# Pleurotus ostreatus RPS1 (40S ribosomal protein S1) [A0A067NQG0]

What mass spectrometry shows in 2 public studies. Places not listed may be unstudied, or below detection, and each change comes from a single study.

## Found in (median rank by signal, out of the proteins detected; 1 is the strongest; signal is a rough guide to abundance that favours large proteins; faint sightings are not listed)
* cultured cells [no. 24 of 3500 (2 studies, 19 to 30)]

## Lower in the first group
* Pleurotus ostreatus mycelium grown in submerged culture | xylose only vs glucose only as carbon source | 1.9-fold (n=2)
* Pleurotus ostreatus mycelium grown in submerged culture | 30% glucose/70% xylose vs glucose only as carbon source | 1.8-fold (n=2)